== Rat kidney phosphorylation sites after 3 days of cyclosporine A versus saline ==

Wistar rats received cyclosporine A or saline through subcutaneous osmotic minipumps for 3 days, and phosphopeptides were enriched from whole-kidney digests. Cyclosporine A inhibits calcineurin, a calcium-activated phosphatase, so sites that calcineurin normally dephosphorylates are expected to gain phosphate. Each row is one phosphorylated residue, not a whole protein.

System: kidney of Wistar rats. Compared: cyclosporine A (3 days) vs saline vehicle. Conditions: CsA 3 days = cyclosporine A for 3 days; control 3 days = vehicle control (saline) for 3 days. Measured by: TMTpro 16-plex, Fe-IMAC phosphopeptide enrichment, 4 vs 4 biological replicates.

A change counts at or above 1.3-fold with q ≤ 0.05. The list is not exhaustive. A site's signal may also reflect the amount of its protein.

Of 11426 phosphorylation sites compared, 157 were higher and 27 lower in “CsA 3 days” than in “control 3 days”.

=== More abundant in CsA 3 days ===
* Mia2 S545 – MIA SH3 domain ER export factor 2 [A0A0G2KA58] — 10-fold, q=0.0003
* Inpp5f S1067 – Inositol polyphosphate-5-phosphatase F [D3ZKG7] — 7.9-fold, q=6e-06
* Gramd1b S157 – GRAM domain containing 1B [D3ZYJ5] — 6.4-fold, q=0.002
* Tsc22d4 S165 – TSC22 domain family protein 4 [Q3B8N7] — 5.8-fold, q=6e-06
* Cd244 S286 – Natural killer cell receptor 2B4 [Q9JLM2] — 4.2-fold, q=0.006
* Slc33a1 S484 – Acetyl-coenzyme A transporter 1 [Q6AYY8] — 4-fold, q=0.0008
* Cgnl1 S112 – Cingulin-like 1 [D4A3V5] — 3.8-fold, q=0.0003
* Mia2 S514 – MIA SH3 domain ER export factor 2 [A0A0G2KA58] — 3.6-fold, q=0.001
* Abcf2 S373 – ATP binding cassette subfamily F member 2 [A0A096MIV5] — 3.1-fold, q=0.004
* Sh3tc1 S259 – SH3 domain and tetratricopeptide repeats 1 [D3ZLQ9] — 3-fold, q=0.0003
* Wnk1 S1007 – Serine/threonine-protein kinase WNK1 [Q9JIH7] — 2.8-fold, q=0.0002
* Pi4ka S250 – Phosphatidylinositol 4-kinase alpha [O08662] — 2.8-fold, q=1e-05
* Araf S186 – Serine/threonine-protein kinase A-Raf [P14056] — 2.8-fold, q=0.0005
* Mast2 S1244 [D3ZAR2] — 2.8-fold, q=0.0006
* Pi4ka S1430 – Phosphatidylinositol 4-kinase alpha [O08662] — 2.8-fold, q=0.0003
* Ppp1r12b S733 – Protein phosphatase 1 regulatory subunit [D3ZIC4] — 2.8-fold, q=0.005
* Dph1 S418 – 2-(3-amino-3-carboxypropyl)histidine synthase subunit 1 [B2RYK2] — 2.7-fold, q=0.0006
* Limch1 S758 – LIM and calponin homology domains 1 [F1M392] — 2.7-fold, q=6e-06
* Map7 S336 – Microtubule-associated protein 7 [A0A0G2KB52] — 2.7-fold, q=0.008
* Nfatc3 S241 – Nuclear factor of activated T-cells 3 [A0A0G2JTY4] — 2.7-fold, q=0.0002
* Shank3 S1074 – SH3 and multiple ankyrin repeat domains protein 3 [Q9JLU4] — 2.6-fold, q=8e-05
* Peak1 S644 – Inactive tyrosine-protein kinase PEAK1 [D4A563] — 2.5-fold, q=0.008
* Lmod1 S503 – Leiomodin-1 [A0A0G2K0D3] — 2.5-fold, q=0.0005
* Adcy9 S688 – Adenylate cyclase type 9 [M0R5U4] — 2.4-fold, q=0.0003
* Cald1 S135 – Non-muscle caldesmon [Q62736] — 2.4-fold, q=0.001
* Prr16 S144 – Proline rich 16 [D4A107] — 2.4-fold, q=0.01
* Hspa12b T42 – Heat shock protein family A (Hsp70) member 12B [D3ZVM5] — 2.4-fold, q=0.0006
* Itpkc S211 – Inositol-trisphosphate 3-kinase C [Q80ZG2] — 2.3-fold, q=0.01
* Gab2 T621 – GRB2-associated-binding protein 2 [Q9EQH1] — 2.3-fold, q=0.0003
* Chaf1b S417 – Chromatin assembly factor 1 subunit B [Q4V8B4] — 2.3-fold, q=0.0002
* Camsap3 S1094 – Calmodulin regulated spectrin-associated protein family, member 3 [A0A0G2K5C0] — 2.3-fold, q=0.0002
* Trappc12 S314 – Trafficking protein particle complex subunit 12 [D3ZE49] — 2.2-fold, q=0.009
* Ophn1 S652 – Oligophrenin-1 [P0CAX5] — 2.2-fold, q=1e-05
* Uhrf1 S648 – E3 ubiquitin-protein ligase UHRF1 [Q7TPK1] — 2.2-fold, q=0.004
* Tacc2 S1770 – Transforming, acidic coiled-coil containing protein 2 [A0A0G2K598] — 2.1-fold, q=0.0006
* Ahnak S4960 – AHNAK nucleoprotein [A0A0G2JUA5] — 2.1-fold, q=0.0008
* Ulk1 S614 – Serine/threonine-protein kinase [D3ZMG0] — 2.1-fold, q=0.002
* Fgd5 S649 – FYVE, RhoGEF and PH domain containing 5 [F1LTE6] — 2.1-fold, q=0.0003
* Sik3 S616 – Serine/threonine-protein kinase SIK3 [M0RD40] — 2-fold, q=0.0006
* Samhd1 S277 – Deoxynucleoside triphosphate triphosphohydrolase SAMHD1 [D3Z898] — 2-fold, q=0.0009
* Rap1gap S721 – Rap1 GTPase-activating protein [F1LV89] — 2-fold, q=0.03
* Atxn2l S681 – Atxn2l protein [B3DMA1] — 2-fold, q=0.0008
* Arhgap10 S710 – Rho GTPase activating protein 10 [D4AB50] — 2-fold, q=0.002
* Cep170b T529 – Centrosomal protein 170B [D4A1G8] — 2-fold, q=0.005
* Prob1 S911 – Proline-rich basic protein 1 [F1M6Z4] — 2-fold, q=0.007
* Tpr S2152 – Nucleoprotein TPR [F1MA98] — 2-fold, q=0.0002
* Fam171a1 S429 – Family with sequence similarity 171, member A1 [D4A7Y4] — 1.9-fold, q=0.0003
* Nfatc3 S166 – Nuclear factor of activated T-cells 3 [A0A0G2JTY4] — 1.9-fold, q=0.04
* Epb41l3 S582 – Erythrocyte membrane protein band 4.1-like 3 [A3E0T0] — 1.9-fold, q=0.01
* Akap11 S835 – A-kinase anchor protein 11 [Q62924] — 1.8-fold, q=0.01
* Marcks S27 – Myristoylated alanine-rich C-kinase substrate [P30009] — 1.8-fold, q=0.007
* Crtc2 S433 – CREB-regulated transcription coactivator 2 [Q3LRZ1] — 1.8-fold, q=0.006
* Kalrn S2252 – Kalirin [F1LZV1] — 1.8-fold, q=0.006
* Slc4a4 S1069 – Electrogenic sodium bicarbonate cotransporter 1 [Q9JI66] — 1.8-fold, q=0.001
* Hist2h3c2 S29 – Histone H3 [D3ZJ08] — 1.8-fold, q=0.03
* Aak1 S638 – AP2-associated protein kinase 1 [P0C1X8] — 1.8-fold, q=0.006
* Tns4 S429 – Tensin-4 [Q4V8I3] — 1.8-fold, q=0.04
* Ncor2 S1024 – Nuclear receptor corepressor 2 [D3ZXN9] — 1.7-fold, q=0.006
* Slk S778 – STE20-like serine/threonine-protein kinase [O08815] — 1.7-fold, q=0.009
* Irf2bp1 S453 – Interferon regulatory factor 2 binding protein 1 [D4AAZ8] — 1.7-fold, q=0.005
* Azi2 S301 – 5-azacytidine-induced protein 2 [Q4KMA0] — 1.7-fold, q=0.04
* Usp19 S283 – Ubiquitin carboxyl-terminal hydrolase [Q6J1Y9] — 1.7-fold, q=0.0003
* Exoc4 S226 – Exocyst complex component 4 [Q62824] — 1.7-fold, q=0.0006
* Marcks S160 – Myristoylated alanine-rich C-kinase substrate [P30009] — 1.7-fold, q=0.04
* Spata13 S240 – Spermatogenesis associated 13 [D3ZWB4] — 1.7-fold, q=0.009
* Tns1 S971 – Tensin 1 [F1LN42] — 1.7-fold, q=0.004
* Bicra S757 – BRD4 interacting chromatin remodeling complex associated protein [D3ZQW8] — 1.7-fold, q=0.005
* Ncor2 S1930 – Nuclear receptor corepressor 2 [D3ZXN9] — 1.7-fold, q=0.008
* Map3k3 S355 [B5DF98] — 1.7-fold, q=0.006
* Mast4 S1183 – non-specific serine/threonine protein kinase [M0R3L1] — 1.7-fold, q=0.03
* Atxn2 S514 – Ataxin 2 [F1M049] — 1.7-fold, q=0.04
* Fam171a1 S457 – Family with sequence similarity 171, member A1 [D4A7Y4] — 1.7-fold, q=0.0008
* Tepsin S470 – AP-4 complex accessory subunit Tepsin [G3V8Y7] — 1.6-fold, q=0.02
* Synpo S401 – Synaptopodin [Q9Z327] — 1.6-fold, q=0.01
* Kif20a S531 – Kinesin-like protein [B1WC01] — 1.6-fold, q=0.02
* Tsc22d4 S258 – TSC22 domain family protein 4 [Q3B8N7] — 1.6-fold, q=0.02
* Tk1 S13 – Thymidine kinase [P27158] — 1.6-fold, q=0.02
* Rasal3 S230 – RAS protein activator like 3 [D3ZWW3] — 1.6-fold, q=0.01
* Shank3 S1129 – SH3 and multiple ankyrin repeat domains protein 3 [Q9JLU4] — 1.6-fold, q=0.005
* Tjap1 S497 – Tight junction associated protein 1 [D3ZU31] — 1.6-fold, q=0.004
* Etl4 S377 – Enhancer trap locus 4 [M0R5H1] — 1.6-fold, q=0.02
* myo9b S1138 – Unconventional myosin-IXb [Q4W1H3] — 1.6-fold, q=0.003
* Irf2bp1 S66 – Interferon regulatory factor 2 binding protein 1 [D4AAZ8] — 1.6-fold, q=0.0003
* Arhgap12 S163 – Rho GTPase-activating protein 12 [A0A0G2K1Z2] — 1.6-fold, q=0.04
* Mki67 S2483 – Marker of proliferation Ki-67 [D4A0Y6] — 1.6-fold, q=0.002
* Inpp5d S971 – Phosphatidylinositol 3,4,5-trisphosphate 5-phosphatase 1 [P97573] — 1.6-fold, q=0.03
* Mast2 S1469 [D3ZAR2] — 1.6-fold, q=0.004
* Resf1 S908 – Retroelement silencing factor 1 [E9PU57] — 1.6-fold, q=0.01
* Rgs3 S777 – Regulator of G-protein signaling 3 [P49797] — 1.6-fold, q=0.001
* Sowahc S207 [M0R7U6] — 1.6-fold, q=0.005
* Plekhg3 S1151 – Pleckstrin homology and RhoGEF domain containing G3 [D3ZA21] — 1.6-fold, q=0.05
* Etl4 S379 – Enhancer trap locus 4 [M0R5H1] — 1.6-fold, q=0.01
* Cabin1 T1927 – Calcineurin-binding protein cabin-1 [O88480] — 1.6-fold, q=0.01
* Nfatc2 S238 – Nuclear factor of activated T-cells 2 [D4A0I8] — 1.6-fold, q=0.05
* Wipf2 S235 – WAS/WASL interacting protein family, member 2 [D3ZUD3] — 1.6-fold, q=0.01
* Hcls1 S62 – Hematopoietic lineage cell-specific protein [Q68FX4] — 1.5-fold, q=0.03
* Rab3il1 S195 – Guanine nucleotide exchange factor for Rab-3A [Q99NH3] — 1.5-fold, q=0.002
* Tfe3 S552 – Transcription factor binding to IGHM enhancer 3 [D3ZAW6] — 1.5-fold, q=0.008
* Arhgap45 S23 – Rho GTPase activating protein 45 [D4AAI2] — 1.5-fold, q=0.02
* Slain2 S63 – SLAIN motif family, member 2 [G3V6A2] — 1.5-fold, q=0.03
* Phldb1 S33 – Pleckstrin homology-like domain family B member 1 [Q63312] — 1.5-fold, q=0.01
* Rassf2 S170 – Ras association domain-containing protein 2 [Q3B7D5] — 1.5-fold, q=0.03
* Ppp1r37 S581 – Protein phosphatase 1 regulatory subunit 37 [B2RYF1] — 1.5-fold, q=0.03
* Rasl11a S217 – Ras-like protein family member 11A [Q6IMA3] — 1.5-fold, q=0.01
* Klrg2 S49 – Killer cell lectin like receptor G2 [D4A3B8] — 1.5-fold, q=0.04
* Shank3 S1167 – SH3 and multiple ankyrin repeat domains protein 3 [Q9JLU4] — 1.5-fold, q=0.006
* Crtc1 S308 – CREB-regulated transcription coactivator 1 [Q157S1] — 1.5-fold, q=0.03
* Arhgap22 S25 – Rho GTPase activating protein 22 [A0A0G2JTT7] — 1.5-fold, q=0.02
* Cnot3 T529 – CCR4-NOT transcription complex, subunit 3 [D3ZUV9] — 1.5-fold, q=0.01
* Frmd4b S629 – FERM domain containing 4B [F1LZB7] — 1.5-fold, q=0.006
* Map1b S1420 – Microtubule-associated protein 1B [P15205] — 1.5-fold, q=0.02
* Afap1l2 S344 – Actin filament-associated protein 1-like 2 [F1M5W8] — 1.5-fold, q=0.02
* Akap9 S3707 – A-kinase anchoring protein 9 [A0A0G2K548] — 1.5-fold, q=0.04
* Erf T530 – Ets2 repressor factor [D3ZJW0] — 1.5-fold, q=0.002
* A0JPQ1 S209 – Uncharacterized protein C7orf57 homolog — 1.5-fold, q=0.007
* Hivep2 S2038 – Human immunodeficiency virus type I enhancer-binding protein 2 homolog [Q00900] — 1.5-fold, q=0.02
* Coro1a T418 – Coronin-1A [Q91ZN1] — 1.5-fold, q=0.01
* Shroom2 S152 – Protein Shroom2 [Q7TP36] — 1.5-fold, q=0.04
* Mcm3 T720 – DNA helicase [D3ZFP4] — 1.5-fold, q=0.01
* Rrbp1 S635 – Ribosome-binding protein 1 [F1M853] — 1.5-fold, q=0.006
* M0R970 S71 — 1.5-fold, q=0.002
* Shank3 T1131 – SH3 and multiple ankyrin repeat domains protein 3 [Q9JLU4] — 1.5-fold, q=0.01
* Dennd4b S736 – DENN domain containing 4B [F1LTT7] — 1.5-fold, q=0.004
* Shank3 S986 – SH3 and multiple ankyrin repeat domains protein 3 [Q9JLU4] — 1.4-fold, q=0.03
* Tnks1bp1 S757 – Tankyrase 1 binding protein 1 [D3ZF26] — 1.4-fold, q=0.03
* Rasal2 S163 – RAS protein activator like 2 [A0A0G2JTA7] — 1.4-fold, q=0.01
* Ranbp9 S440 – RAN binding protein 9 [F1LVV3] — 1.4-fold, q=0.007
* Vim S55 – Vimentin [P31000] — 1.4-fold, q=0.03
* Osbpl3 S303 – Oxysterol-binding protein [D3ZHZ3] — 1.4-fold, q=0.002
* Ptpn14 S748 – Protein-tyrosine-phosphatase [A0A0G2K2N0] — 1.4-fold, q=0.03
* Cdc42bpg S481 – Non-specific serine/threonine protein kinase [D3Z837] — 1.4-fold, q=0.007
* Lpxn S54 – Leupaxin [Q5M852] — 1.4-fold, q=0.04
* Nfatc2 T327 – Nuclear factor of activated T-cells 2 [D4A0I8] — 1.4-fold, q=0.04
* Emcn S243 – Endomucin [Q6AY82] — 1.4-fold, q=0.03
* Dicer1 S1624 – ribonuclease III [E9PU15] — 1.4-fold, q=0.03
* Taf2 S1189 – Transcription initiation factor TFIID subunit 2 [F1LNY6] — 1.4-fold, q=0.03
* Rnf31 S431 – RBR-type E3 ubiquitin transferase [E9PU29] — 1.4-fold, q=0.01
* Pitpnm1 S621 – Membrane-associated phosphatidylinositol transfer protein 1 [Q5U2N3] — 1.4-fold, q=0.03
* Shroom4 S665 – Shroom family member 4 [F1LVL5] — 1.4-fold, q=0.01
* Hycc2 S441 – Family with sequence similarity 126, member B [Q4V7D4] — 1.4-fold, q=0.03
* Foxo3 S314 – Forkhead box O3 [D3ZBQ1] — 1.4-fold, q=0.05
* Shank2 S96 – SH3 and multiple ankyrin repeat domains protein 2 [Q9QX74] — 1.4-fold, q=0.01
* Synpo S514 – Synaptopodin [Q9Z327] — 1.4-fold, q=0.006
* Carhsp1 S41 – Calcium-regulated heat stable protein 1 [Q9WU49] — 1.4-fold, q=0.01
* Sgpp1 S65 – Sphingosine-1-phosphate phosphatase 1 [Q99P55] — 1.4-fold, q=0.02
* Shank3 S1160 – SH3 and multiple ankyrin repeat domains protein 3 [Q9JLU4] — 1.4-fold, q=0.04
* Mprip S622 – Myosin phosphatase Rho-interacting protein [Q9ERE6] — 1.4-fold, q=0.02
* Zzef1 S1464 – Zinc finger ZZ-type and EF-hand domain containing 1 [D3ZG78] — 1.4-fold, q=0.006
* Top2a S1381 – DNA topoisomerase 2-alpha [A0A0G2JUF8] — 1.4-fold, q=0.02
* H3-3b S58 – Histone H3.3 [P84245] — 1.4-fold, q=0.03
* Snx2 S119 – Sorting nexin-2 [B2RYP4] — 1.4-fold, q=0.04
* Sharpin S307 – Sharpin [Q9EQL9] — 1.4-fold, q=0.04
* Pikfyve S1560 – 1-phosphatidylinositol 3-phosphate 5-kinase [D3ZYT8] — 1.3-fold, q=0.01
* Vgll4 S58 [Q5BJP0] — 1.3-fold, q=0.04
* Xrcc1 T452 – DNA repair protein XRCC1 [Q9ESZ0] — 1.3-fold, q=0.05
* Nfic S333 – Nuclear factor 1 [O70188] — 1.3-fold, q=0.006
* Caskin1 S988 – Caskin-1 [Q8VHK2] — 1.3-fold, q=0.02

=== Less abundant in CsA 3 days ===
* Stip1 S519 – Stress-induced-phosphoprotein 1 [O35814] — 3.1-fold, q=0.05
* Chga S352 – Chromogranin-A [Q5PPG5] — 2.3-fold, q=0.0008
* Nfatc4 S272 – Nuclear factor of activated T-cells, cytoplasmic 4 [D3Z9H7] — 1.8-fold, q=0.02
* Gab2 S623 – GRB2-associated-binding protein 2 [Q9EQH1] — 1.8-fold, q=0.001
* Slc4a7 S31 – Sodium bicarbonate cotransporter 3 [Q9R1N3] — 1.7-fold, q=0.03
* Cgref1 S228 – Cell growth regulator with EF hand domain protein 1 [P97586] — 1.7-fold, q=0.02
* Fnbp4 S45 – Formin binding protein 4 [F1MAK1] — 1.7-fold, q=0.02
* Phactr1 S67 – Phosphatase and actin regulator 1 [P62024] — 1.7-fold, q=0.03
* Stmn4 Y107 – Stathmin-4 [P63043] — 1.6-fold, q=0.01
* Slc12a3 S89 – Solute carrier family 12 member 3 [P55018] — 1.6-fold, q=0.03
* Dennd4b S732 – DENN domain containing 4B [F1LTT7] — 1.6-fold, q=0.01
* Mia2 S533 – MIA SH3 domain ER export factor 2 [A0A0G2KA58] — 1.5-fold, q=0.009
* Ppfia1 S765 – Liprin-alpha-4 [A0A0G2K3L9] — 1.5-fold, q=0.003
* Aak1 S679 – AP2-associated protein kinase 1 [P0C1X8] — 1.5-fold, q=0.005
* Mtmr3 S1002 – Myotubularin-related protein 3 [Q5PQT2] — 1.5-fold, q=0.02
* Slc8a1 S282 – Sodium/calcium exchanger 1 [Q01728] — 1.5-fold, q=0.02
* Hspa12b S25 – Heat shock protein family A (Hsp70) member 12B [D3ZVM5] — 1.5-fold, q=0.002
* Hspa12b S46 – Heat shock protein family A (Hsp70) member 12B [D3ZVM5] — 1.4-fold, q=0.02
* Fga S394 – Fibrinogen alpha chain [P06399] — 1.4-fold, q=0.05
* Rab11fip5 S1058 – Rab11 family-interacting protein 5 [A0A0G2K1W1] — 1.4-fold, q=0.01
* Cblb S525 – E3 ubiquitin-protein ligase CBL-B [Q8K4S7] — 1.4-fold, q=0.01
* Pdlim7 S111 – PDZ and LIM domain protein 7 [Q9Z1Z9] — 1.4-fold, q=0.04
* Hspa12b S29 – Heat shock protein family A (Hsp70) member 12B [D3ZVM5] — 1.4-fold, q=0.003
* Fga S398 – Fibrinogen alpha chain [P06399] — 1.4-fold, q=0.03
* Prkaa2 S491 – 5'-AMP-activated protein kinase catalytic subunit alpha-2 [Q09137] — 1.4-fold, q=0.05
* RGD1311558 S506 – Shootin-1 [A0A0G2K9C4] — 1.3-fold, q=0.03
* Atp2b1 S1178 – Plasma membrane calcium-transporting ATPase 1 [P11505] — 1.3-fold, q=0.03

Most changed sites go up, in line with the loss of a phosphatase activity; they include Nfatc3 S241 on a classic calcineurin target, as well as sites on Mia2, Inpp5f and Pi4ka. Smaller decreases include sites on fibrinogen alpha chain, a blood protein, and on the distal-nephron salt transporter Slc12a3. Whole kidney mixes many cell types, and site levels are not corrected for changes in protein amount.